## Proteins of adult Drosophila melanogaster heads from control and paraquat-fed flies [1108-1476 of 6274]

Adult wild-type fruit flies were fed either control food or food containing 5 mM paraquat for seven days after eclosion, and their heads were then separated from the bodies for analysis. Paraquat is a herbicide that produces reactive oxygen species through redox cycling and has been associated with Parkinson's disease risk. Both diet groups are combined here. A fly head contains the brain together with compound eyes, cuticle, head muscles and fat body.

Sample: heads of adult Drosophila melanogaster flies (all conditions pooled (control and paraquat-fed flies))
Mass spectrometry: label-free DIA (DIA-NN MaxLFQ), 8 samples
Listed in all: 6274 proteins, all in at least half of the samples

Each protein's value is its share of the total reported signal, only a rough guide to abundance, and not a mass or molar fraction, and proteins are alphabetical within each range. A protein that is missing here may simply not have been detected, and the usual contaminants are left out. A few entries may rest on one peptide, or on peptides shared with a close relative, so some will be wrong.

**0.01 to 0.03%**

| symbol | description |
| --- | --- |
| 15010468 | Haloacid dehalogenase-like hydrolase domain-containing protein 2 |
| 5PtaseI | Inositol-polyphosphate 5-phosphatase |
| Abcd3 | ATP-binding cassette sub-family D member 3 |
| Abi | Abelson interacting protein, isoform D |
| Acat2 | Uncharacterized protein |
| Acer | Angiotensin-converting enzyme-related protein |
| Acsx3 | Acyl-CoA synthetase X3 |
| Adgf-D | Adenosine deaminase |
| Adk2 | Adenosine kinase |
| AdSL | Adenylosuccinate lyase |
| Adss | Adenylosuccinate synthetase |
| AIF | Putative apoptosis-inducing factor 1, mitochondrial |
| AlaRS | Alanine--tRNA ligase, cytoplasmic |
| anon-37B-2 | Calcium load-activated calcium channel |
| anon-WO0118547.398 | LD45254p |
| anon-WO02059370.13 | Carboxypeptidase |
| Aos1 | Activator of SUMO 1 |
| Arpc2 | Actin-related protein 2/3 complex subunit 2 |
| aspr | Asperous, isoform A |
| AspRS | Aspartate--tRNA ligase, cytoplasmic |
| bai | Transmembrane emp24 domain-containing protein bai |
| Balat | Beta-alanine transporter |
| bel | ATP-dependent RNA helicase bel |
| BEST:GH12586 | IP01061p |
| btsz | Bitesize, isoform I |
| CaBP1 | Protein disulfide-isomerase A6 homolog |
| CalpA | Calpain-A |
| Cand1 | Cullin-associated NEDD8-dissociated protein 1 |
| cathD | Cathepsin D |
| CCT4 | T-complex protein 1 subunit delta |
| CCT7 | T-complex protein 1 subunit eta |
| Cdc42 | Cdc42 homolog |
| Cdk5 | Cyclin-dependent kinase 5 homolog |
| CG10727 | Uncharacterized protein, isoform A |
| CG10977 | Uncharacterized protein, isoform F |
| CG11017 | Uncharacterized protein, isoform F |
| CG1218 | Histone PARylation factor 1-like |
| CG12562 | Aldose 1-epimerase |
| CG13335 | GEO02102p1 |
| CG13364 | Translation machinery-associated protein 7 homolog |
| CG1552 | Uncharacterized protein CG1552 |
| CG32500 | NFU1 iron-sulfur cluster scaffold homolog, mitochondrial |
| CG3950 | Uncharacterized protein, isoform T |
| CG45078 | Uncharacterized protein CG45078 |
| CG5065 | Putative fatty acyl-CoA reductase CG5065 |
| CG6448 | Uncharacterized protein, isoform K |
| cher | Filamin-A |
| CHOp24 | CHOp24, isoform A |
| Chro | Chromator, isoform A |
| ChT | High-affinity choline transporter 1 |
| Ciz1 | Ciz1 zinc finger protein, isoform A |
| CK01296 | Signal sequence receptor subunit gamma |
| CkIIalpha | Casein kinase II subunit alpha |
| Clic | Chloride intracellular channel Clic |
| Cortactin | Cortactin, isoform A |
| Cp190 | Centrosome-associated zinc finger protein Cp190 |
| Cpr49Ah | Cuticular protein 49Ah |
| Cpr64Ac | Cuticular protein 64Ac |
| CPT2 | Carnitine palmitoyltransferase 2 |
| CT42567 | Putative inorganic phosphate cotransporter |
| CT9987 | GH07301p |
| Cyp12e1 | Probable cytochrome P450 12e1, mitochondrial |
| Cyp305a1 | Probable cytochrome P450 305a1 |
| Cyp4e2 | Cytochrome P450 4e2 |
| Cyp6d5 | Probable cytochrome P450 6d5 |
| Cyp9b2 | Cytochrome P450 9b2 |
| Cyt-b5 | Cytochrome b5 |
| Dek | Dek, isoform B |
| deltaCOP | Coatomer subunit delta |
| DhpD | Guanine deaminase |
| Dmel\CG10126 | GH08978p |
| Dmel\CG10184 | LD34157p |
| Dmel\CG11771 | LD37516p |
| Dmel\CG12065 | Uncharacterized protein, isoform G |
| Dmel\CG12237 | LP01149p |
| Dmel\CG12355 | Uncharacterized protein, isoform B |
| Dmel\CG13056 | GEO13385p1 |
| Dmel\CG1371 | Nodal modulator 3 |
| Dmel\CG13850 | GH07286p |
| Dmel\CG14445 | Uncharacterized protein, isoform C |
| Dmel\CG15894 | Uncharacterized protein, isoform B |
| Dmel\CG1607 | Uncharacterized protein, isoform C |
| Dmel\CG1902 | SD04017p |
| Dmel\CG2004 | LD10016p |
| Dmel\CG2064 | NADP-retinol dehydrogenase |
| Dmel\CG2076 | RH72958p |
| Dmel\CG3164 | Uncharacterized protein, isoform A |
| Dmel\CG32017 | FI18814p1 |
| Dmel\CG3842 | GH10714p |
| Dmel\CG3860 | Oxysterol-binding protein |
| Dmel\CG3999 | Glycine cleavage system P protein |
| Dmel\CG4829 | Uncharacterized protein, isoform B |
| Dmel\CG5377 | FI07666p |
| Dmel\CG5510 | RE50040p |
| Dmel\CG5567 | FI11325p |
| Dmel\CG6180 | GH25425p |
| Dmel\CG6878 | Protein MGR2 homolog |
| Dmel\CG7789 | 3'(2'),5'-bisphosphate nucleotidase 1 |
| Dmel\CG7997 | Alpha-galactosidase |
| Dmel\CG8500 | FI18258p1 |
| Dmel\CG8768 | GH17516p |
| Dmel\CG9628 | GH08457p |
| dMEMO | Protein MEMO1 |
| DnaJ-1 | DnaJ protein homolog 1 |
| Dp1 | Dodeca-satellite-binding protein 1, isoform A |
| dpy | Dumpy, isoform Q |
| Drat | Death resistor Adh domain containing target, isoform C |
| Drep2 | DNAation factor-related protein 2, isoform B |
| Dsp1 | High mobility group protein DSP1 |
| eca | Transmembrane emp24 domain-containing protein eca |
| Egm | Complex I assembly factor Egm, mitochondrial |
| eIF1A | Eukaryotic translation initiation factor 4C |
| eIF3a | Eukaryotic translation initiation factor 3 subunit A |
| eIF3c | Eukaryotic translation initiation factor 3 subunit C |
| eIF3d1 | Eukaryotic translation initiation factor 3 subunit D-1 |
| eIF3e | Eukaryotic translation initiation factor 3 subunit E |
| eIF3f1 | Eukaryotic translation initiation factor 3 subunit F-1 |
| eIF3j | Eukaryotic translation initiation factor 3 subunit J |
| emb | Exportin-1 |
| EMC7 | ER membrane protein complex subunit 7 |
| EndoGI | Endonuclease G inhibitor, isoform A |
| Fire-like | ascorbate ferrireductase (transmembrane) |
| Fit1 | Unc-112-related protein |
| Fkbp39 | 39 kDa FK506-binding nuclear protein |
| GABA-B-R2 | Metabotropic GABA-B receptor subtype 2, isoform C |
| Gar1 | H/ACA ribonucleoprotein complex subunit 1 |
| Gbeta5 | Gbeta5 |
| Ggamma30A | Guanine nucleotide-binding protein subunit gamma-e |
| GluClalpha | Glutamate-gated chloride channel |
| Gnpda | Glucosamine-6-phosphate deaminase |
| Gprk1 | G protein-coupled receptor kinase 1 |
| GRP170 | EG:25E8.1 protein |
| GstD5 | Glutathione S-transferase D5 |
| GstE1 | GH14654p |
| GstE4 | Glutathione S transferase E4 |
| Hrb27C | Heterogeneous nuclear ribonucleoprotein 27C |
| htl | Fibroblast growth factor receptor homolog 1 |
| Idgf1 | Chitinase-like protein Idgf1 |
| if | Integrin alpha-PS2 |
| Ilk | Integrin linked kinase, isoform A |
| Indy | Protein I'm not dead yet |
| iPLA2-VIA | Calcium-independent phospholipase A2 VIA, isoform B |
| KFase | Kynurenine formamidase |
| kra | Protein krasavietz |
| l(2)efl | Protein lethal(2)essential for life |
| Lac | Lachesin |
| LanA | Laminin subunit alpha |
| LD30049 | LD30049p |
| Liprin-alpha | Liprin-alpha, isoform E |
| LManVI | Alpha-mannosidase |
| Mal-A5 | alpha-glucosidase |
| mbf1 | Multiprotein bridging factor 1, isoform E |
| Mdr65 | Multidrug resistance protein homolog 65 |
| mib2 | RING-type E3 ubiquitin transferase |
| mod | DNA-binding protein modulo |
| Mpi | Mannose-6-phosphate isomerase |
| MRP | Multidrug-Resistance like protein 1, isoform I |
| Mtap | S-methyl-5'-thioadenosine phosphorylase |
| Naprt | Nicotinate phosphoribosyltransferase |
| Naxd | ATP-dependent (S)-NAD(P)H-hydrate dehydratase |
| Ndg | Nidogen |
| Neb-cGP | Neb-cGP, isoform A |
| nec | GH10112p |
| Nep2 | Neprilysin-2 |
| Nmdmc | Bifunctional methylenetetrahydrofolate dehydrogenase/cyclohydrolase, mitochondrial |
| NPFR | Neuropeptide F receptor |
| Nt5a | 5'-nucleotidase domain-containing protein 1 |
| Oadh | Probable 2-oxoadipate dehydrogenase complex component E1 homolog |
| p38b | Mitogen-activated protein kinase p38b |
| Pal2 | Peptidyl-alpha-hydroxyglycine alpha-amidating lyase 2 |
| PAPLA1 | LD21067p |
| parvin | GH23568p |
| Pcmt | Protein-L-isoaspartate(D-aspartate) O-methyltransferase |
| Pepck1 | Phosphoenolpyruvate carboxykinase [GTP] |
| Pepck2 | Phosphoenolpyruvate carboxykinase (GTP) |
| Pgls | Probable 6-phosphogluconolactonase |
| pic | DNA damage-binding protein 1 |
| PIP82 | Protein PIP82 |
| PlexA | Plexin A, isoform A |
| PlexB | Plexin-B |
| Pp1alpha-96A | Serine/threonine-protein phosphatase alpha-1 isoform |
| Prosalpha4 | Proteasome subunit alpha type-7-1 |
| Prosalpha5 | Proteasome subunit alpha type-5 |
| Pu | GTP cyclohydrolase 1 |
| pyd3 | Beta-alanine synthase |
| pzg | LD15904p |
| QIL1 | MICOS complex subunit MIC13 homolog QIL1 |
| Rab35 | LD21953p |
| Rala | Ras-related protein Ral-a |
| ras | Inosine-5'-monophosphate dehydrogenase |
| Rbp | RIM-binding protein, isoform F |
| Rbp6 | RNA-binding protein Musashi homolog Rbp6 |
| Rcc1 | Regulator of chromosome condensation |
| REG | LD45860p |
| Roe1 | GrpE protein homolog, mitochondrial |
| RpL29 | Large ribosomal subunit protein eL29 |
| RpL36A | IP17351p |
| RpLP1 | Large ribosomal subunit protein P1 |
| Rpn10 | 26S proteasome non-ATPase regulatory subunit 4 |
| Rpn13 | Proteasomal ubiquitin receptor ADRM1 homolog |
| Rpn8 | 26S proteasome non-ATPase regulatory subunit 7 |
| Rpt4 | Regulatory particle triple-A ATPase 4 |
| Sac1 | Phosphatidylinositol-3-phosphatase SAC1 |
| Scox | AT19154p |
| Scp2 | Calcium-binding protein |
| Sec22 | Secretory 22, isoform B |
| Sec24CD | Secretory 24CD, isoform C |
| Septin2 | Septin-2 |
| SerRS | Seryl-tRNA synthetase |
| sgll | Pyridoxal 5'-phosphate synthase |
| sm | Smooth, isoform T |
| SmydA-9 | SET and MYND domain containing, arthropod-specific, member 9, isoform A |
| sni | LD36273p |
| Snx3 | Sorting nexin-3 |
| Snx6 | Sorting nexin 6, isoform B |
| Sord2 | Sorbitol dehydrogenase |
| Spase22-23 | Signal peptidase complex subunit 3 |
| speck | Arylalkylamine N-acetyltransferase 1 |
| Spf30 | Survival of motor neuron-related-splicing factor 30 |
| Spn42Da | Serpin 4 |
| Sqor | Sulfide:quinone oxidoreductase, mitochondrial |
| Srp54k | Signal recognition particle 54 kDa protein |
| Ssb-c31a | RNA polymerase II transcriptional coactivator |
| ste24a | CAAX prenyl protease |
| stnA | Protein stoned-A |
| Stoml2 | IP15825p |
| Stt3A | Dolichyl-diphosphooligosaccharide--protein glycotransferase |
| Su(var)205 | Heterochromatin protein 1 |
| Syb | Synaptobrevin |
| Tdh | L-threonine 3-dehydrogenase, mitochondrial |
| Tom70 | FI03495p |
| Trap1 | Heat shock protein 75 kDa, mitochondrial |
| Tsp42Ea | Tetraspanin |
| Tspo | GH02075p |
| Txl | AT08565p |
| Ubc10 | Ubiquitin-conjugating enzyme E2-18 kDa |
| Uch-L5 | Ubiquitin carboxyl-terminal hydrolase |
| udt | LD32918p |
| uex | Unextended protein |
| Uggt | UDP-glucose:glycoprotein glucosyltransferase |
| Ugt302C1 | GM04645p |
| Ugt35B1 | UDP-glucuronosyltransferase |
| UQCR-6.4 | GEO11443p1 |
| Usp5 | Ubiquitin carboxyl-terminal hydrolase |
| Uxs | UDP-glucuronate decarboxylase |
| Vajk1 | RH73259p |
| Vajk3 | HL02234p |
| Vps2 | RH72336p |
| Vps29 | Vacuolar protein sorting-associated protein 29 |
| Vps60 | Charged multivesicular body protein 5 |
| w | Protein white |
| witty | IP04187p |
| Zn72D | Zinc-finger protein at 72D, isoform B |

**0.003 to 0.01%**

| gene | description |
| --- | --- |
| Ac3 | Adenylate cyclase type 3 |
| Acsf2 | Medium-chain acyl-CoA ligase ACSF2, mitochondrial |
| alpha-Cat | Catenin alpha |
| alpha-PheRS | Phenylalanine--tRNA ligase alpha subunit |
| alt | Aluminum tubes, isoform G |
| Amy-p | Alpha-amylase A |
| anon-EST:Posey66 | Uncharacterized protein, isoform B |
| Ar7 | FI19917p1 |
| Arf4 | ADP ribosylation factor 4 |
| ATPW | ATP synthase subunit s, mitochondrial |
| bgm | Very long-chain-fatty-acid--CoA ligase bubblegum |
| boss | Protein bride of sevenless |
| bur | Glutamine amidotransferase |
| by | Blistery, isoform A |
| CAH7 | Carbonic anhydrase |
| CAP | CAP, isoform AC |
| CDase | Neutral ceramidase |
| CG1090 | Probable sodium/potassium/calcium exchanger CG1090 |
| CG12375 | Beta-lactamase-like protein 2 homolog |
| CG13498 | Uncharacterized protein, isoform G |
| CG13601 | Putative OPA3-like protein CG13603 |
| CG13818 | Uncharacterized protein, isoform E |
| CG15359 | GH27779p |
| CG17837 | GH12831p |
| CG18429 | GH19985p |
| cg2736 | GH15894p |
| CG3107 | Presequence protease, mitochondrial |
| CG33090 | Non-lysosomal glucosylceramidase |
| CG3760 | Protein CDV3 homolog |
| CG8154 | Uncharacterized protein, isoform M |
| CG8728-RA | Alpha-MPP |
| Chmp1 | Charged multivesicular body protein 1, isoform A |
| Cka | Connector of kinase to AP-1, isoform E |
| CNBP | CCHC-type zinc finger nucleic acid binding protein |
| cpa | F-actin-capping protein subunit alpha |
| Cpr100A | Cuticular protein 100A |
| Cpsf6 | Cleavage and polyadenylation specificity factor subunit 6 |
| Crk | Adapter molecule Crk |
| Cyp12b2 | Probable cytochrome P450 12b2, mitochondrial |
| Cyp4d21 | Probable cytochrome P450 4d21 |
| Daao1 | RE49860p |
| Dbct | Dihydrolipoamide acetyltransferase component of pyruvate dehydrogenase complex |
| Dhod | Dihydroorotate dehydrogenase (quinone), mitochondrial |
| Dmel\CG11444 | GM14292p |
| Dmel\CG13404 | Plasminogen receptor (KT) |
| Dmel\CG1416 | LD43819p |
| Dmel\CG15739 | RE04130p |
| Dmel\CG16826 | Uncharacterized protein, isoform A |
| Dmel\CG1943 | Microtubule-associated protein Jupiter |
| Dmel\CG4612 | LD36772p |
| Dmel\CG5068 | Protein phosphatase methylesterase 1 |
| Dmel\CG6834 | FI23918p1 |
| Dmel\CG7135 | CHK domain-containing protein |
| Dmel\CG7656 | FI11905p |
| Dmel\CG8128 | FI03680p |
| Dmel\CG8187 | LD35843p |
| Dmel\CG8613 | RE10908p |
| Dmel\CG9399 | Mitochondrial pyruvate carrier |
| dpr4 | Defective proboscis extension response 4 |
| eas | Ethanolamine kinase |
| eIF4B | Eukaryotic initiation factor 4B |
| emp | Epithelial membrane protein, isoform B |
| ERp44 | Endoplasmic reticulum protein 44, isoform A |
| fipi | Factor of interpulse interval |
| fne | Found in neurons, isoform A |
| frj | Membrane-bound acylglycerophosphatidylinositol O-acyltransferase frj |
| Gint3 | GDI interacting protein 3, isoform B |
| GstT4 | GH16740p |
| Gycbeta100B | Guanylate cyclase |
| Hacd1 | Very-long-chain (3R)-3-hydroxyacyl-CoA dehydratase |
| Hgd | Homogentisate 1,2-dioxygenase |
| Ho | Heme oxygenase |
| Irk2 | Inwardly rectifying potassium channel 2, isoform D |
| Jwa | PRA1 family protein |
| KaiR1D | Kainate-type ionotropic glutamate receptor subunit 1D |
| Klc | Kinesin light chain |
| kst | Karst, isoform E |
| kune | Kune-kune |
| Mal-B2 | Maltase B2, isoform E |
| Mccc1 | GM14617p |
| mEFG1 | Elongation factor G, mitochondrial |
| MESK2 | GH09802p |
| metro | Menage a trois, isoform A |
| mindy3 | Ubiquitin carboxyl-terminal hydrolase MINDY-3 homolog |
| mRpL46 | 39S ribosomal protein L46, mitochondrial |
| NTPase | NTPase, isoform F |
| Obp83a | General odorant-binding protein 83a |
| Ork1 | Open rectifier potassium channel protein 1 |
| p24-1 | P24-related-1, isoform A |
| pain | Transient receptor potential cation channel protein painless |
| Pdk | [Pyruvate dehydrogenase (acetyl-transferring)] kinase, mitochondrial |
| Picot | Putative inorganic phosphate cotransporter |
| Plap | Phospholipase A2 activator protein, isoform A |
| pr | 6-pyruvoyl tetrahydrobiopterin synthase |
| Prosbeta1 | Proteasome subunit beta |
| qkr58E-2 | Quaking related 58E-2, isoform A |
| Rad23 | UV excision repair protein RAD23 |
| Reg-2 | Rhythmically expressed gene 2 protein |
| RhoGAP100F | Rho GTPase-activating protein 100F |
| scrib | Protein lap4 |
| sdt | Stardust, isoform G |
| sky | GTPase-activating protein skywalker |
| Snx1 | FI18122p1 |
| spdi | FI18193p1 |
| sqh | Myosin regulatory light chain sqh |
| Srp68 | Signal recognition particle subunit SRP68 |
| SsRbeta | Translocon-associated protein subunit beta |
| Tmx3 | LD24073p |
| Top2 | DNA topoisomerase 2 |
| Ttc7 | Tetratricopeptide repeat domain 7, isoform A |
| TyrRS | Tyrosine--tRNA ligase |
| Uch | Ubiquitin carboxyl-terminal hydrolase |
| Ude | Uracil-DNA degrading factor, isoform B |
| Usp7 | Ubiquitin carboxyl-terminal hydrolase 7 |
| Vajk2 | RH04334p |
| Vps26 | Vacuolar protein sorting-associated protein 26 |